## Effect of adding Akkermansia muciniphila on the fecal proteome of gnotobiotic Hsp60-deficient mice (1 to 178 of 357)

Mice lacking the mitochondrial chaperone Hsp60 in the intestinal epithelium, raised germ-free, were colonized with Bacteroides caecimuris alone or together with Akkermansia muciniphila. Their fecal proteomes were compared. Hsp60 loss disrupts epithelial mitochondrial function and causes bacteria-dependent tissue injury.

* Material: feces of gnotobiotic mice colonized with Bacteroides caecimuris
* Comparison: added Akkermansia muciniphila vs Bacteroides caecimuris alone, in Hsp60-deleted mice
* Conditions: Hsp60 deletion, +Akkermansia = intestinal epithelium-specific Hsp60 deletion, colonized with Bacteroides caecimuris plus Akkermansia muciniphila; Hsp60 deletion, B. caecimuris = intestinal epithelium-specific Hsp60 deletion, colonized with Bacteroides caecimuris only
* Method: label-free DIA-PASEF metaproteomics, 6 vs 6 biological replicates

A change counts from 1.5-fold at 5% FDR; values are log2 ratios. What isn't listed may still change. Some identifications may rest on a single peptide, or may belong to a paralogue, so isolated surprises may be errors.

Of 3706 proteins compared, 356 were higher and 1 lower in “Hsp60 deletion, +Akkermansia” than in “Hsp60 deletion, B. caecimuris”.

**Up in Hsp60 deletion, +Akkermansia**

| id | name | organism | log2 fold change | same direction in |
| --- | --- | --- | --- | --- |
| sucC | Succinate--CoA ligase [ADP-forming] subunit beta | Akkermansia muciniphila | +4.3 | 6/6 |
| pgk | Phosphoglycerate kinase | Akkermansia muciniphila | +4.0 | 6/6 |
| P01631 | Ig kappa chain V-II region 26-10 | Mus musculus | +3.6 | 6/6 |
| Amuc_0687 | Outer membrane autotransporter barrel domain protein | Akkermansia muciniphila | +3.5 | 6/6 |
| Amuc_1321 | Alkyl hydroperoxide reductase/ Thiol specific antioxidant/ Mal allergen | Akkermansia muciniphila | +2.8 | 6/6 |
| kbl | 2-amino-3-ketobutyrate coenzyme A ligase | Akkermansia muciniphila | +2.3 | 6/6 |
| A4V03_06435 | TonB-dependent receptor | Bacteroides caecimuris | +1.4 | 6/6 |

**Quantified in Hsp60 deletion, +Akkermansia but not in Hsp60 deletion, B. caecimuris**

| symbol | protein | replicates detected |
| --- | --- | --- |
| Amuc_1684 | TonB-dependent receptor | 6/6 |
| Amuc_1412 | Uncharacterized protein | 6/6 |
| Amuc_1946 | Dihydrodipicolinate synthetase | 6/6 |
| Amuc_2072 | Rubrerythrin | 6/6 |
| gpmI | 2,3-bisphosphoglycerate-independent phosphoglycerate mutase | 6/6 |
| pckG | Phosphoenolpyruvate carboxykinase [GTP] | 6/6 |
| Amuc_1722 | Outer membrane autotransporter barrel domain protein | 6/6 |
| Amuc_1252 | Glutamine synthetase catalytic region | 6/6 |
| Amuc_1592 | Superoxide dismutase | 6/6 |
| Amuc_1310 | 17 kDa surface antigen | 6/6 |
| Amuc_0468 | Transcriptional regulator, DeoR family | 6/6 |
| Amuc_1922 | Putative ferredoxin | 6/6 |
| Amuc_1687 | Outer membrane protein beta-barrel domain-containing protein | 6/6 |
| Amuc_1098 | Type II and III secretion system protein | 6/6 |
| Amuc_0948 | N-acetylglucosamine-6-phosphate deacetylase | 6/6 |
| Amuc_0799 | Pyruvate flavodoxin/ferredoxin oxidoreductase domain protein | 6/6 |
| Amuc_2051 | Glutamate dehydrogenase | 6/6 |
| rplS | Large ribosomal subunit protein bL19 | 6/6 |
| Amuc_1689 | Dihydrolipoyl dehydrogenase | 6/6 |
| nagB | Glucosamine-6-phosphate deaminase | 6/6 |
| rplR | Large ribosomal subunit protein uL18 | 6/6 |
| mdh | Malate dehydrogenase | 6/6 |
| rplY | Large ribosomal subunit protein bL25 | 6/6 |
| Amuc_1409 | Uncharacterized protein | 6/6 |
| Amuc_0372 | Glutamate decarboxylase | 6/6 |
| gmd | GDP-mannose 4,6-dehydratase | 6/6 |
| Amuc_0984 | 4Fe-4S ferredoxin iron-sulfur binding domain protein | 6/6 |
| Amuc_1454 | Polymer-forming cytoskeletal protein | 6/6 |
| Amuc_1102 | Uncharacterized protein | 6/6 |
| Amuc_0247 | 30S ribosomal protein S1 | 6/6 |
| nuoC | NADH-quinone oxidoreductase subunit C | 6/6 |
| Amuc_0281 | Histone family protein DNA-binding protein | 6/6 |
| Amuc_2116 | Alcohol dehydrogenase zinc-binding domain protein | 6/6 |
| fucI | L-fucose isomerase | 6/6 |
| Amuc_0581 | Meso-diaminopimelate D-dehydrogenase | 6/6 |
| Amuc_0017 | Glycosyl hydrolase family 109 protein 1 | 6/6 |
| ilvE | Branched-chain-amino-acid aminotransferase | 6/6 |
| Amuc_0867 | Peptidase M42 family protein | 6/6 |
| dapA | 4-hydroxy-tetrahydrodipicolinate synthase | 6/6 |
| Amuc_0147 | Thioredoxin domain | 6/6 |
| acpP | Acyl carrier protein | 6/6 |
| rpsE | Small ribosomal subunit protein uS5 | 6/6 |
| Amuc_1974 | Pyruvate, phosphate dikinase | 6/6 |
| Amuc_0999 | Ribosome hibernation promoting factor | 6/6 |
| Amuc_0356 | Lipoprotein | 5/6 |
| purH | Bifunctional purine biosynthesis protein PurH | 6/6 |
| rpsB | Small ribosomal subunit protein uS2 | 6/6 |
| Amuc_0030 | Aminoglycoside phosphotransferase domain-containing protein | 6/6 |
| Amuc_1743 | Uncharacterized protein | 6/6 |
| Amuc_0590 | ROK family protein | 6/6 |
| rpsI | Small ribosomal subunit protein uS9 | 6/6 |
| Amuc_1230 | Uncharacterized protein | 6/6 |
| Amuc_0360 | Lipoprotein | 6/6 |
| Amuc_2070 | Catalase | 6/6 |
| rpsT | Small ribosomal subunit protein bS20 | 6/6 |
| rplM | Large ribosomal subunit protein uL13 | 6/6 |
| Amuc_0721 | Fructose-bisphosphate aldolase | 6/6 |
| Amuc_0824 | beta-galactosidase | 6/6 |
| Amuc_1705 | Endoribonuclease L-PSP | 6/6 |
| argG | Argininosuccinate synthase | 6/6 |
| sucD | Succinate--CoA ligase [ADP-forming] subunit alpha | 6/6 |
| rpsD | Small ribosomal subunit protein uS4 | 6/6 |
| Amuc_1537 | Outer membrane autotransporter barrel domain protein | 6/6 |
| rpsG | Small ribosomal subunit protein uS7 | 6/6 |
| Amuc_2126 | PEP-CTERM sorting domain-containing protein | 6/6 |
| rpoB | DNA-directed RNA polymerase subunit beta | 6/6 |
| Amuc_0031 | Nucleotidyl transferase domain-containing protein | 6/6 |
| Amuc_0394 | Prepilin-type N-terminal cleavage/methylation domain-containing protein | 6/6 |
| Amuc_0946 | DJ-1 family protein | 6/6 |
| glnS | Glutamine--tRNA ligase | 5/6 |
| Amuc_1317 | Polymer-forming cytoskeletal protein | 6/6 |
| Amuc_1589 | Aminotransferase | 6/6 |
| Amuc_0970 | SSS sodium solute transporter superfamily | 6/6 |
| tpiA | Triosephosphate isomerase | 6/6 |
| Amuc_1283 | Outer membrane autotransporter barrel domain protein | 6/6 |
| Amuc_0548 | MotA/TolQ/ExbB proton channel | 6/6 |
| Amuc_2136 | Beta-hexosaminidase Amuc_2136 | 6/6 |
| rplW | Large ribosomal subunit protein uL23 | 6/6 |
| rplJ | Large ribosomal subunit protein uL10 | 6/6 |
| Amuc_1229 | Uncharacterized protein | 6/6 |
| rpsQ | Small ribosomal subunit protein uS17 | 6/6 |
| rpsM | Small ribosomal subunit protein uS13 | 6/6 |
| rpsJ | Small ribosomal subunit protein uS10 | 6/6 |
| rplL | Large ribosomal subunit protein bL12 | 6/6 |
| htpG | Chaperone protein HtpG | 6/6 |
| fusA | Elongation factor G | 6/6 |
| rplX | Large ribosomal subunit protein uL24 | 6/6 |
| rplU | Large ribosomal subunit protein bL21 | 6/6 |
| rplC | Large ribosomal subunit protein uL3 | 6/6 |
| pnp | Polyribonucleotide nucleotidyltransferase | 6/6 |
| ilvC | Ketol-acid reductoisomerase (NADP(+)) | 6/6 |
| Amuc_0597 | Flavin reductase like domain-containing protein | 6/6 |
| Amuc_1074 | Sulfatase | 6/6 |
| Amuc_0172 | Verru_Chthon cassette protein A | 6/6 |
| Amuc_1411 | Uncharacterized protein | 6/6 |
| rpmB | Large ribosomal subunit protein bL28 | 6/6 |
| Amuc_0355 | Secreted protein | 5/6 |
| Amuc_2077 | Polysaccharide export protein | 6/6 |
| Amuc_2043 | RND efflux system, outer membrane lipoprotein, NodT family | 6/6 |
| rplQ | Large ribosomal subunit protein bL17 | 6/6 |
| Amuc_1612 | NADH dehydrogenase (Quinone) | 6/6 |
| Amuc_1269 | Thioredoxin reductase | 6/6 |
| Amuc_0669 | 2-alkenal reductase | 5/6 |
| Amuc_1723 | Outer membrane autotransporter barrel domain protein | 6/6 |
| Amuc_1125 | UDP-glucose 4-epimerase | 6/6 |
| eno | Enolase | 6/6 |
| Amuc_1611 | Ferredoxin | 6/6 |
| Amuc_2165 | Ice-binding protein C-terminal domain-containing protein | 6/6 |
| Amuc_0990 | PEP-CTERM protein-sorting domain-containing protein | 5/6 |
| Amuc_0200 | Methylmalonyl-CoA epimerase | 6/6 |
| Amuc_1911 | Iron-containing alcohol dehydrogenase | 6/6 |
| rplO | Large ribosomal subunit protein uL15 | 6/6 |
| Amuc_0201 | Carboxyl transferase | 6/6 |
| Amuc_0210 | 6-phosphofructokinase | 6/6 |
| rpsO | Small ribosomal subunit protein uS15 | 5/6 |
| Amuc_1947 | N-acylglucosamine 2-epimerase | 5/6 |
| Amuc_1101 | Cell division protein FtsA | 6/6 |
| Amuc_0809 | Acetolactate synthase small subunit | 6/6 |
| rplD | Large ribosomal subunit protein uL4 | 6/6 |
| glyA | Serine hydroxymethyltransferase | 6/6 |
| Amuc_0513 | Uncharacterized protein | 6/6 |
| Amuc_1656 | Uncharacterized protein | 6/6 |
| Amuc_0405 | Outer membrane chaperone Skp (OmpH) | 6/6 |
| rplK | Large ribosomal subunit protein uL11 | 6/6 |
| Amuc_0204 | Sodium ion-translocating decarboxylase, beta subunit | 6/6 |
| Amuc_2034 | Methylmalonyl-CoA carboxytransferase | 6/6 |
| rplA | Large ribosomal subunit protein uL1 | 6/6 |
| Amuc_0003 | ABC transporter related | 5/6 |
| lpxC | Multifunctional fusion protein | 6/6 |
| Amuc_1970 | Vitamin B12-dependent ribonucleotide reductase | 6/6 |
| Amuc_0419 | General substrate transporter | 6/6 |
| Amuc_1896 | Histone family protein DNA-binding protein | 6/6 |
| Amuc_1213 | Uncharacterized protein | 6/6 |
| rplE | Large ribosomal subunit protein uL5 | 6/6 |
| purC | Phosphoribosylaminoimidazole-succinocarboxamide synthase | 6/6 |
| Amuc_0768 | Ferripyochelin binding protein (Fbp) | 6/6 |
| rpmA | Large ribosomal subunit protein bL27 | 6/6 |
| Amuc_0096 | Transcriptional regulator, TraR/DksA family | 5/6 |
| rplI | Large ribosomal subunit protein bL9 | 6/6 |
| Amuc_1467 | DOMON-like domain-containing protein | 6/6 |
| thiE | Thiamine-phosphate synthase | 6/6 |
| Amuc_1106 | Xaa-Pro aminopeptidase | 6/6 |
| Amuc_0392 | alpha-L-fucosidase | 6/6 |
| Amuc_0859 | Anion transporter | 6/6 |
| Amuc_1786 | Uncharacterized protein | 6/6 |
| Amuc_0886 | Transketolase central region | 6/6 |
| Amuc_1190 | enoyl-[acyl-carrier-protein] reductase | 6/6 |
| Amuc_0362 | Uncharacterized protein | 6/6 |
| Amuc_1769 | Non-specific serine/threonine protein kinase | 5/6 |
| Amuc_1507 | Malonyl CoA-acyl carrier protein transacylase | 6/6 |
| metK | S-adenosylmethionine synthase | 6/6 |
| Amuc_1835 | exo-alpha-sialidase | 6/6 |
| gpmA | 2,3-bisphosphoglycerate-dependent phosphoglycerate mutase | 5/6 |
| tsf | Elongation factor Ts | 6/6 |
| Amuc_1123 | Terpene cyclase/mutase family protein | 5/6 |
| purL | Phosphoribosylformylglycinamidine synthase subunit PurL | 6/6 |
| Amuc_1863 | Single-stranded DNA-binding protein | 6/6 |
| Amuc_1430 | 50S ribosomal protein L31 | 6/6 |
| frr | Ribosome-recycling factor | 6/6 |
| Amuc_0155 | Phosphoglucomutase/phosphomannomutase alpha/beta/alpha domain I | 6/6 |
| Amuc_0895 | Putative beta-lactamase-inhibitor-like PepSY-like domain-containing protein | 6/6 |
| tdh | L-threonine 3-dehydrogenase | 6/6 |
| rpsP | Small ribosomal subunit protein bS16 | 6/6 |
| Amuc_1053 | Outer membrane protein assembly factor BamA | 6/6 |
| Amuc_1613 | NADH dehydrogenase (Ubiquinone) 24 kDa subunit | 5/6 |
| Amuc_1538 | OsmC family protein | 6/6 |
| Amuc_0703 | Alanine--glyoxylate transaminase | 6/6 |
| Amuc_1686 | Beta-galactosidase | 6/6 |
| Amuc_1584 | Type II secretion system protein | 6/6 |
| Amuc_2057 | Thioredoxin domain-containing protein | 6/6 |

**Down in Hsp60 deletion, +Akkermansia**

| gene name | protein | log2 fold change | same direction in |
| --- | --- | --- | --- |
| Pklr | Pyruvate kinase PKLR | -4.3 | 4/4 |

The increases are dominated by Akkermansia proteins, such as outer membrane autotransporters, antioxidant enzymes and central metabolic enzymes, reflecting its colonization. A host immunoglobulin kappa variable region also rises. Host pyruvate kinase PKLR falls sharply.